Pseudomonas putida PP_3140, Glycosyl transferase, group 2 family protein

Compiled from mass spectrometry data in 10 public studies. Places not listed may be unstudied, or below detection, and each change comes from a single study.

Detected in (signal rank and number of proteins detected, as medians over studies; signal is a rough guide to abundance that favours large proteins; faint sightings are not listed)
  cultured cells | rank 1200 of 2000 (9 studies, middle half 1100 to 1300)

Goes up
  acetate vs glucose as carbon source, in Pseudomonas putida KT2440 wild-type strain cultures: 1.9× (n=3)
  24 h vs 8 h in deepwell plates, in Pseudomonas putida KT2440 engineered strain 2595: 1.5× (n=3)

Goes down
  L-malate added to D-alanine vs D-alanine alone, in engineered Pseudomonas putida KT2440 strain grown in M9 minimal medium: 3.2× (n=3)
  CRISPRi PP_0368+PP_0528+PP_0812 vs control strain, in Pseudomonas putida KT2440 CRISPRi strains engineered for isoprenol production: 2.1× (n=3)